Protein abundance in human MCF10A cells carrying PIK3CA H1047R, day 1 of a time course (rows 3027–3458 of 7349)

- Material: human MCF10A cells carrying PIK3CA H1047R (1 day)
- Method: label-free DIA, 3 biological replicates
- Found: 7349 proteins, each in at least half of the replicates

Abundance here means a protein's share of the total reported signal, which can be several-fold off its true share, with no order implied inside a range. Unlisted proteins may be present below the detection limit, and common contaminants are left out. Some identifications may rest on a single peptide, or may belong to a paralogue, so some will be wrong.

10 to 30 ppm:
- Angio-associated migratory cell protein (AAMP)
- Alanine--tRNA ligase, mitochondrial (AARS2)
- Abl interactor 2 (ABI2)
- Actin-binding LIM protein 3 (ABLIM3)
- Short/branched chain specific acyl-CoA dehydrogenase, mitochondrial (ACADSB)
- Arf-GAP with coiled-coil, ANK repeat and PH domain-containing protein 2 (ACAP2)
- Acyl-CoA-binding domain-containing protein 5 (ACBD5)
- Acyl-coenzyme A thioesterase 1 (ACOT1)
- Peroxisomal acyl-coenzyme A oxidase 3 (ACOX3)
- Malonate--CoA ligase ACSF3, mitochondrial (ACSF3)
- Disintegrin and metalloproteinase domain-containing protein 10 (ADAM10)
- 1-acyl-sn-glycerol-3-phosphate acyltransferase epsilon (AGPAT5)
- Type-1 angiotensin II receptor-associated protein (AGTRAP)
- Axin interactor, dorsalization-associated protein (AIDA)
- Adenylate kinase isoenzyme 6 (AK6)
- A-kinase anchor protein 1, mitochondrial (AKAP1)
- A-kinase anchor protein 8 (AKAP8)
- RAC-alpha serine/threonine-protein kinase (AKT1)
- RAC-beta serine/threonine-protein kinase (AKT2)
- Delta-1-pyrroline-5-carboxylate dehydrogenase, mitochondrial (ALDH4A1)
- Chitobiosyldiphosphodolichol beta-mannosyltransferase (ALG1)
- Alpha-1,3/1,6-mannosyltransferase ALG2 (ALG2)
- Polyunsaturated fatty acid lipoxygenase ALOX15B (ALOX15B)
- N-acetylglucosamine-6-phosphate deacetylase (AMDHD2)
- Anaphase-promoting complex subunit 5 (ANAPC5)
- Anaphase-promoting complex subunit 7 (ANAPC7)
- tRNA endonuclease ANKZF1 (ANKZF1)
- Anillin (ANLN)
- Anoctamin-10 (ANO10)
- AP-4 complex subunit beta-1 (AP4B1)
- MICOS complex subunit MIC27 (APOOL)
- ADP-ribosylation factor GTPase-activating protein 3 (ARFGAP3)
- Brefeldin A-inhibited guanine nucleotide-exchange protein 2 (ARFGEF2)
- Rho GTPase-activating protein 45 (ARHGAP45)
- E3 ubiquitin-protein ligase ARIH1 (ARIH1)
- Armadillo repeat-containing protein 10 (ARMC10)
- Armadillo repeat-containing protein 5 (ARMC5)
- Armadillo repeat-containing protein 8 (ARMC8)
- LisH domain-containing protein ARMC9 (ARMC9)
- Actin-related protein 2/3 complex subunit 1A (ARPC1A)
- Calcium-transporting ATPase type 2C member 1 (ATP2C1)
- Transcriptional regulator ATRX (ATRX)
- Beta-2-microglobulin (B2M)
- BAG family molecular chaperone regulator 5 (BAG5)
- BAR/IMD domain-containing adapter protein 2-like 2 (BAIAP2L2)
- Apoptosis regulator BAX (BAX)
- B-cell CLL/lymphoma 9-like protein (BCL9L)
- Breakpoint cluster region protein (BCR)
- Myc box-dependent-interacting protein 1 (BIN1)
- Vesicle transport protein SEC20 (BNIP1)
- Nucleosome-remodeling factor subunit BPTF (BPTF)
- Protein BUD31 homolog (BUD31)
- Complement C4-A (C4A)
- Carbonic anhydrase 2 (CA2)
- Calpain-7 (CAPN7)
- Peripheral plasma membrane protein CASK (CASK)
- Caspase-3 (CASP3)
- Chromobox protein homolog 5 (CBX5)
- Coiled-coil and C2 domain-containing protein 1B (CC2D1B)
- Cyclin-K (CCNK)
- Copper chaperone for superoxide dismutase (CCS)
- Vacuolar fusion protein CCZ1 homolog B (CCZ1B/CCZ1)
- CD276 antigen (CD276)
- CD2 antigen cytoplasmic tail-binding protein 2 (CD2BP2)
- CD59 glycoprotein (CD59)
- CD63 antigen (CD63)
- CD82 antigen (CD82)
- Cell division cycle protein 27 homolog (CDC27)
- Cyclin-dependent kinase 5 (CDK5)
- Cilia- and flagella-associated protein 20 (CFAP20)
- Cofilin-2 (CFL2)
- Protein cholesin (CHLSN)
- Charged multivesicular body protein 1b (CHMP1B)
- Charged multivesicular body protein 3 (CHMP3)
- Charged multivesicular body protein 7 (CHMP7)
- Probable cytosolic iron-sulfur protein assembly protein CIAO1 (CIAO1)
- Cytosolic iron-sulfur assembly component 2B (CIAO2B)
- Cold-inducible RNA-binding protein (CIRBP)
- Chloride channel CLIC-like protein 1 (CLCC1)
- Lipid scramblase CLPTM1L (CLPTM1L)
- COX assembly mitochondrial protein homolog (CMC1)
- CCR4-NOT transcription complex subunit 3 (CNOT3)
- Cytochrome c oxidase assembly factor 3 homolog, mitochondrial (COA3)
- Cytochrome c oxidase assembly factor 6 homolog (COA6)
- Cordon-bleu protein-like 1 (COBLL1)
- Conserved oligomeric Golgi complex subunit 7 (COG7)
- COMM domain-containing protein 10 (COMMD10)
- COMM domain-containing protein 9 (COMMD9)
- Ubiquinone biosynthesis monooxygenase COQ6, mitochondrial (COQ6)
- Cytochrome c oxidase assembly protein COX20, mitochondrial (COX20)
- Cytochrome c oxidase subunit 7A2-like, mitochondrial (COX7A2L)
- Protein CREG1 (CREG1)
- Procathepsin L (CTSL)
- CTTNBP2 N-terminal-like protein (CTTNBP2NL)
- Dolichyl-diphosphooligosaccharide--protein glycosyltransferase subunit DAD1 (DAD1)
- Dystroglycan 1 (DAG1)
- DDB1- and CUL4-associated factor 13 (DCAF13)
- N(G),N(G)-dimethylarginine dimethylaminohydrolase 1 (DDAH1)
- RNA helicase (DDX31)
- DENN domain-containing protein 10 (DENND10)
- Desumoylating isopeptidase 1 (DESI1)
- Dihydroorotate dehydrogenase (quinone), mitochondrial (DHODH)
- Deoxyhypusine synthase (DHPS)
- 2-oxoadipate dehydrogenase complex component E1 (DHTKD1)
- ATP-dependent RNA helicase DHX8 (DHX8)
- Endoribonuclease Dicer (DICER1)
- Disks large-associated protein 4 (DLGAP4)
- DmX-like protein 1 (DMXL1)
- DnaJ homolog subfamily C member 17 (DNAJC17)
- Dedicator of cytokinesis protein 9 (DOCK9)
- Diphthine methyl ester synthase (DPH5)
- Protein Dr1 (DR1)
- Desmocollin-2 (DSC2)
- Enoyl-CoA delta isomerase 2 (ECI2)
- ER degradation-enhancing alpha-mannosidase-like protein 3 (EDEM3)
- Elongation factor 1-alpha 2 (EEF1A2)
- Peroxisomal bifunctional enzyme (EHHADH)
- Elongin-A (ELOA)
- Echinoderm microtubule-associated protein-like 3 (EML3)
- Endonuclease domain-containing 1 protein (ENDOD1)
- EGF domain-specific O-linked N-acetylglucosamine transferase (EOGT)
- E1A-binding protein p400 (EP400)
- Epithelial cell adhesion molecule (EPCAM)
- Endoplasmic reticulum aminopeptidase 1 (ERAP1)
- DNA excision repair protein ERCC-6-like (ERCC6L)
- Epithelial splicing regulatory protein 2 (ESRP2)
- Electron transfer flavoprotein-ubiquinone oxidoreductase, mitochondrial (ETFDH)
- Exocyst complex component 1 (EXOC1)
- Exocyst complex component 2 (EXOC2)
- Exocyst complex component 3 (EXOC3)
- Exocyst complex component 6B (EXOC6B)
- Exosome complex component RRP40 (EXOSC3)
- Oxaloacetate tautomerase FAHD2A, mitochondrial (FAHD2A)
- Protein FAM136A (FAM136A)
- Protein FAM83B (FAM83B)
- F-box only protein 22 (FBXO22)
- FYVE, RhoGEF and PH domain-containing protein 4 (FGD4)
- Synaptic functional regulator FMR1 (FMR1)
- Fibronectin (FN1)
- UAP56-interacting factor (FYTTD1)
- Lysosomal alpha-glucosidase (GAA)
- GRB2-associated-binding protein 1 (GAB1)
- Geranylgeranyl pyrophosphate synthase (GGPS1)
- Glycolipid transfer protein (GLTP)
- Golgi membrane protein 1 (GOLM1)
- Golgi phosphoprotein 3 (GOLPH3)
- G patch domain-containing protein 4 (GPATCH4)
- Glycerol-3-phosphate dehydrogenase 1-like protein (GPD1L)
- GPN-loop GTPase 1 (GPN1)
- GRIP1-associated protein 1 (GRIPAP1)
- Glycogen synthase kinase-3 alpha (GSK3A)
- Maleylacetoacetate isomerase (GSTZ1)
- Transcription initiation factor IIB (GTF2B)
- Hyaluronan and proteoglycan link protein 1 (HAPLN1)
- Holocytochrome c-type synthase (HCCS)
- HCG1984214, isoform CRA_a (hCG_1984214)
- Haloacid dehalogenase-like hydrolase domain-containing protein 3 (HDHD3)
- E3 ubiquitin-protein ligase HECTD3 (HECTD3)
- E3 ubiquitin-protein ligase HERC2 (HERC2)
- Abasic site processing protein HMCES (HMCES)
- Homer protein homolog 3 (HOMER3)
- Protein Hook homolog 1 (HOOK1)
- Heat shock protein HSP 90-alpha A2 (HSP90AA2P)
- Isoamyl acetate-hydrolyzing esterase 1 homolog (IAH1)
- Immunoglobulin superfamily member 3 (IGSF3)
- Interleukin-1 alpha (IL1A)
- Integrator complex subunit 11 (INTS11)
- Integrator complex subunit 13 (INTS13)
- Integrator complex subunit 4 (INTS4)
- Importin-11 (IPO11)
- KN motif and ankyrin repeat domain-containing protein 1 (KANK1)
- BTB/POZ domain-containing protein KCTD12 (KCTD12)
- Kinesin-like protein KIF21A (KIF21A)
- DNA/RNA-binding protein KIN17 (KIN)
- Neural cell adhesion molecule L1 (L1CAM)
- Ragulator complex protein LAMTOR2 (LAMTOR2)
- Ragulator complex protein LAMTOR5 (LAMTOR5)
- LanC-like protein 2 (LANCL2)
- La-related protein 7 (LARP7)
- Lysocardiolipin acyltransferase 1 (LCLAT1)
- Lethal(2) giant larvae protein homolog 1 (LLGL1)
- LLGL scribble cell polarity complex component 2 (LLGL2)
- Protein LLP homolog (LLPH)
- Lipase maturation factor 2 (LMF2)
- Lysophosphatidylcholine acyltransferase 2 (LPCAT2)
- Leucine zipper transcription factor-like protein 1 (LZTFL1)
- Cation-dependent mannose-6-phosphate receptor (M6PR)
- Mitotic spindle assembly checkpoint protein MAD2A (MAD2L1)
- Mucosa-associated lymphoid tissue lymphoma translocation protein 1 (MALT1)
- Mitogen-activated protein kinase kinase kinase 20 (MAP3K20)
- MAPK-interacting and spindle-stabilizing protein-like (MAPK1IP1L)
- MAP kinase-activated protein kinase 2 (MAPKAPK2)
- MAP kinase-activated protein kinase 3 (MAPKAPK3)
- MARCKS-related protein (MARCKSL1)
- Methyl-CpG-binding domain protein 2 (MBD2)
- Membrane-bound acylglycerophosphatidylinositol O-acyltransferase MBOAT7 (MBOAT7)
- Colorectal mutant cancer protein (MCC)
- Methylcrotonoyl-CoA carboxylase subunit alpha, mitochondrial (MCCC1)
- Mediator of RNA polymerase II transcription subunit 12 (MED12)
- Mediator of RNA polymerase II transcription subunit 15 (MED15)
- Hepatocyte growth factor receptor (MET)
- Mitofusin-2 (MFN2)
- Mitochondrial genome maintenance exonuclease 1 (MGME1)
- GATOR2 complex protein MIOS (MIOS)
- MAP kinase-interacting serine/threonine-protein kinase 1 (MKNK1)
- Corrinoid adenosyltransferase MMAB (MMAB)
- CDK-activating kinase assembly factor MAT1 (MNAT1)
- ATPase MORC2 (MORC2)
- Mortality factor 4-like protein 2 (MORF4L2)
- Large ribosomal subunit protein mL46 (MRPL46)
- Large ribosomal subunit protein mL48 (MRPL48)
- Large ribosomal subunit protein mL54 (MRPL54)
- Large ribosomal subunit protein mL55 (MRPL55)
- Small ribosomal subunit protein uS10m (MRPS10)
- Small ribosomal subunit protein uS11m (MRPS11)
- Large ribosomal subunit protein mL66 (MRPS18A)
- Small ribosomal subunit protein bS21m (MRPS21)
- Small ribosomal subunit protein mS33 (MRPS33)
- Small ribosomal subunit protein bS6m (MRPS6)
- Myocardin-related transcription factor B (MRTFB)
- Mitochondrial peptide methionine sulfoxide reductase (MSRA)
- Transcription termination factor 3, mitochondrial (MTERF3)
- Phosphatidylinositol-3,5-bisphosphate 3-phosphatase MTMR2 (MTMR2)
- Methionine synthase (MTR)
- Myosin-binding protein C, fast-type (MYBPC2)
- Unconventional myosin-Vb (MYO5B)
- Unconventional myosin-IXb (MYO9B)
- NAD kinase 2, mitochondrial (NADK2)
- Nibrin (NBN)
- SH2/SH3 adapter protein NCK1 (NCK1)
- Nuclear receptor coactivator 3 (NCOA3)
- Nuclear receptor coactivator 5 (NCOA5)
- NADH dehydrogenase [ubiquinone] 1 alpha subcomplex assembly factor 3 (NDUFAF3)
- NADH dehydrogenase [ubiquinone] 1 beta subcomplex subunit 1 (NDUFB1)
- NADH dehydrogenase [ubiquinone] 1 beta subcomplex subunit 3 (NDUFB3)
- NADH dehydrogenase [ubiquinone] 1 subunit C2 (NDUFC2)
- NADH dehydrogenase [ubiquinone] iron-sulfur protein 4, mitochondrial (NDUFS4)
- Adaptin ear-binding coat-associated protein 2 (NECAP2)
- Negative elongation factor C/D (NELFCD)
- Negative elongation factor E (NELFE)
- Protein NipSnap homolog 2 (NIPSNAP2)
- Deaminated glutathione amidase (NIT1)
- Notchless protein homolog 1 (NLE1)
- Nucleoside diphosphate kinase homolog 7 (NME7)
- Nitric oxide-associated protein 1 (NOA1)
- Nucleolar protein 3 (NOL3)
- Neurogenic locus notch homolog protein 2 (NOTCH2)
- 28S rRNA (cytosine-C(5))-methyltransferase (NSUN5)
- Cytosolic 5'-nucleotidase 3A (NT5C3A)
- Nuclear ubiquitous casein and cyclin-dependent kinase substrate 1 (NUCKS1)
- U8 snoRNA-decapping enzyme (NUDT16)
- Bis(5'-nucleosyl)-tetraphosphatase [asymmetrical] (NUDT2)
- ADP-ribose pyrophosphatase, mitochondrial (NUDT9)
- Nucleoporin NUP35 (NUP35)
- Nucleoporin p58/p45 (NUP58)
- 2'-5'-oligoadenylate synthase 3 (OAS3)
- Inositol polyphosphate 5-phosphatase OCRL (OCRL)
- Protein odr-4 homolog (ODR4)
- 5-oxoprolinase (OPLAH)
- Origin recognition complex subunit 4 (ORC4)
- Oxysterol-binding protein-related protein 2 (OSBPL2)
- Oxysterol-binding protein-related protein 3 (OSBPL3)
- Protein kinase C and casein kinase substrate in neurons protein 3 (PACSIN3)
- p21-activated protein kinase-interacting protein 1 (PAK1IP1)
- Poly(A)-specific ribonuclease PARN (PARN)
- Protein mono-ADP-ribosyltransferase PARP14 (PARP14)
- InaD-like protein (PATJ)
- Lymphokine-activated killer T-cell-originated protein kinase (PBK)
- Pre-B-cell leukemia transcription factor-interacting protein 1 (PBXIP1)
- Propionyl-CoA carboxylase beta chain, mitochondrial (PCCB)
- Pericentriolar material 1 protein (PCM1)
- Ethanolamine-phosphate cytidylyltransferase (PCYT2)
- [Pyruvate dehydrogenase [acetyl-transferring]]-phosphatase 1, mitochondrial (PDP1)
- Protein pelota homolog (PELO)
- Peroxisomal membrane protein 11B (PEX11B)
- 6-phosphofructo-2-kinase/fructose-2,6-bisphosphatase 2 (PFKFB2)
- Pleckstrin homology-like domain family A member 2 (PHLDA2)
- Phosphatidylinositol 4-kinase alpha (PI4KA)
- Piezo-type mechanosensitive ion channel component 1 (PIEZO1)
- Peptidyl-prolyl cis-trans isomerase NIMA-interacting 4 (PIN4)
- Phosphatidylinositol 4-phosphate 5-kinase type-1 alpha (PIP5K1A)
- Pyruvate kinase PKLR (PKLR)
- 5'-3' exonuclease PLD3 (PLD3)
- Plexin-A1 (PLXNA1)
- Bifunctional polynucleotide phosphatase/kinase (PNKP)
- DNA polymerase epsilon subunit 3 (POLE3)
- DNA-directed RNA polymerases I and III subunit RPAC2 (POLR1D)
- DNA-directed RNA polymerase II subunit RPB7 (POLR2G)
- DNA-directed RNA polymerase II subunit RPB11-a (POLR2J)
- DNA-directed RNA polymerase III subunit RPC4 (POLR3D)
- Peptidyl-prolyl cis-trans isomerase-like 1 (PPIL1)
- Protein phosphatase 1A (PPM1A)
- Protein phosphatase inhibitor 2 (PPP1R2)
- Nuclear inhibitor of protein phosphatase 1 (PPP1R8)
- Serine/threonine-protein phosphatase 4 regulatory subunit 3A (PPP4R3A)
- Proline-rich protein PRCC (PRCC)
- Guanine nucleotide-exchange factor SEC12 (PREB)
- cAMP-dependent protein kinase catalytic subunit beta (PRKACB)
- Protein kinase C iota type (PRKCI)
- Serine/threonine-protein kinase D2 (PRKD2)
- PC4 and SFRS1-interacting protein (PSIP1)
- Proteasome assembly chaperone 2 (PSMG2)
- N-acetyltaurine hydrolase (PTER)
- Receptor-type tyrosine-protein phosphatase epsilon (PTPRE)
- Protein-tyrosine-phosphatase (PTPRK)
- Poliovirus receptor (PVR)
- Peroxidasin homolog (PXDN)
- Transcriptional regulator QRICH1 (QRICH1)
- Ras-related protein Rab-27A (RAB27A)
- Ras-related protein Rab-8A (RAB8A)
- Ras-related protein Rab-9A (RAB9A)
- Rac GTPase-activating protein 1 (RACGAP1)
- Double-strand-break repair protein rad21 homolog (RAD21)
- RAF proto-oncogene serine/threonine-protein kinase (RAF1)
- Ran-binding protein 6 (RANBP6)
- Probable arginine--tRNA ligase, mitochondrial (RARS2)
- E3 ubiquitin-protein ligase RBBP6 (RBBP6)
- RNA-binding protein 26 (RBM26)
- E3 ubiquitin-protein ligase RBX1 (RBX1)
- Retinol dehydrogenase 13 (RDH13)
- RalBP1-associated Eps domain-containing protein 1 (REPS1)
- Replication factor C subunit 2 (RFC2)
- Replication factor C subunit 3 (RFC3)
- Rho-related GTP-binding protein RhoB (RHOB)
- Telomere-associated protein RIF1 (RIF1)
- Ribosomal oxygenase 1 (RIOX1)
- Receptor-interacting serine/threonine-protein kinase 1 (RIPK1)
- Receptor-interacting serine/threonine-protein kinase 2 (RIPK2)
- Regulator of MON1-CCZ1 complex (RMC1)
- E3 ubiquitin-protein ligase RNF181 (RNF181)
- Replication protein A 32 kDa subunit (RPA2)
- Ribosomal protein eL42-like (RPL36AL)
- Ribosomal protein S6 kinase alpha-3 (RPS6KA3)
- Ribosomal protein S6 kinase alpha-4 (RPS6KA4)
- Ras-related GTP-binding protein A (RRAGA)
- Ras-related protein R-Ras (RRAS)
- Ribonucleoside-diphosphate reductase subunit M2 B (RRM2B)
- RNA polymerase I-specific transcription initiation factor RRN3 (RRN3)
- Retrotransposon Gag-like protein 8C (RTL8C)
- Protein S100-A8 (S100A8)
- Protein S100-A9 (S100A9)
- Histone deacetylase complex subunit SAP18 (SAP18)
- Protein strawberry notch homolog 1 (SBNO1)
- SR-related and CTD-associated factor 8 (SCAF8)
- Secretory carrier-associated membrane protein 2 (SCAMP2)
- Sec1 family domain-containing protein 2 (SCFD2)
- Sex comb on midleg-like protein 2 (SCML2)
- Protein SCO1 homolog, mitochondrial (SCO1)
- Short coiled-coil protein (SCOC)
- SEC14-like protein 1 (SEC14L1)
- Nucleoporin SEH1 (SEH1L)
- Protein sel-1 homolog 1 (SEL1L)
- Serine hydroxymethyltransferase, cytosolic (SHMT1)
- Paired amphipathic helix protein Sin3a (SIN3A)
- Mitochondrial carnitine/acylcarnitine carrier protein (SLC25A20)
- Solute carrier family 25 member 32 (SLC25A32)
- SLC35A4 upstream open reading frame protein (SLC35A4)
- Sodium bicarbonate cotransporter 3 (SLC4A7)
- Schlafen family member 5 (SLFN5)
- SWI/SNF-related matrix-associated actin-dependent regulator of chromatin subfamily D member 2 (SMARCD2)
- SWI/SNF-related matrix-associated actin-dependent regulator of chromatin subfamily E member 1 (SMARCE1)
- Survival of motor neuron-related-splicing factor 30 (SMNDC1)
- Sphingomyelin phosphodiesterase 4 (SMPD4)
- Gamma-synuclein (SNCG)
- Beta-2-syntrophin (SNTB2)
- Vinexin (SORBS3)
- Sperm-associated antigen 7 (SPAG7)
- Cytospin-A (SPECC1L)
- SPRY domain-containing protein 4 (SPRYD4)
- Cohesin subunit SA-2 (STAG2)
- Signal transducing adapter molecule 2 (STAM2)
- STAM-binding protein (STAMBP)
- Serine/threonine-protein kinase 25 (STK25)
- Serine/threonine-protein kinase 3 (STK3)
- Syntaxin-6 (STX6)
- Syntaxin-binding protein 1 (STXBP1)
- SUN domain-containing protein 1 (SUN1)
- SUN domain-containing protein 2 (SUN2)
- Synaptogyrin-2 (SYNGR2)
- Transforming acidic coiled-coil-containing protein 1 (TACC1)
- Transgelin (TAGLN)
- Tapasin (TAPBP)
- TBC1 domain family member 5 (TBC1D5)
- V-type proton ATPase 116 kDa subunit a 3 (TCIRG1)
- Testis development-related protein (TDRP)
- Testis-expressed protein 264 (TEX264)
- Transforming growth factor-beta receptor-associated protein 1 (TGFBRAP1)
- tRNA (32-2'-O)-methyltransferase regulator THADA (THADA)
- tRNA (guanine(6)-N(2))-methyltransferase THUMP3 (THUMPD3)
- Mitochondrial import inner membrane translocase subunit Tim23 (TIMM23)
- Mitochondrial import inner membrane translocase subunit Tim8 B (TIMM8B)
- Complex I assembly factor TIMMDC1, mitochondrial (TIMMDC1)
- Triokinase/FMN cyclase (TKFC)
- Tumor necrosis factor receptor superfamily member 10A (TNFRSF10A)
- TOM1-like protein 1 (TOM1L1)
- Torsin-1B (TOR1B)
- Tumor necrosis factor receptor type 1-associated DEATH domain protein (TRADD)
- Trafficking protein particle complex subunit 5 (TRAPPC5)
- Tripartite motif-containing protein 26 (TRIM26)
- Triple functional domain protein (TRIO)
- tRNA (guanine(37)-N(1))-methyltransferase (TRMT5)
- tRNA (adenine(58)-N(1))-methyltransferase catalytic subunit TRMT61A (TRMT61A)
- tRNA-splicing endonuclease subunit Sen34 (TSEN34)
- Thiosulfate:glutathione sulfurtransferase (TSTD1)
- Tubulin alpha-1C chain (TUBA1C)
- Ubiquitin-conjugating enzyme E2 G1 (UBE2G1)
- Ubiquitin-like protein 4A (UBL4A)
- Ubiquilin-2 (UBQLN2)
- UBX domain-containing protein 7 (UBXN7)
- E3 ubiquitin-protein ligase UHRF1 (UHRF1)
- Protein unc-13 homolog D (UNC13D)
- Ubiquitin carboxyl-terminal hydrolase 34 (USP34)
- Vesicle-associated membrane protein 3 (VAMP3)
- Vesicle-associated membrane protein 7 (VAMP7)
- Deubiquitinating protein VCPIP1 (VCPIP1)
- Protein virilizer homolog (VIRMA)
- Vacuolar protein sorting-associated protein 11 homolog (VPS11)
- Vacuolar protein sorting-associated protein 37A (VPS37A)
- Vacuolar protein sorting-associated protein 37B (VPS37B)
- Syndetin (VPS50)
- Vacuolar protein sorting-associated protein 51 homolog (VPS51)
- Putative WAS protein family homolog 3 (WASH3P/WASH2P)
- WD repeat-containing protein 5 (WDR5)
- WD repeat-containing protein 70 (WDR70)
- WD repeat-containing protein 81 (WDR81)
- WD repeat-containing protein 82 (WDR82)
- Wolframin (WFS1)
- 5'-3' exoribonuclease 1 (XRN1)
- Protein YIPF3 (YIPF3)
- Threonylcarbamoyl-AMP synthase (YRDC)
- Cytoplasmic 60S subunit biogenesis factor ZNF622 (ZNF622)
- Zinc finger Ran-binding domain-containing protein 2 (ZRANB2)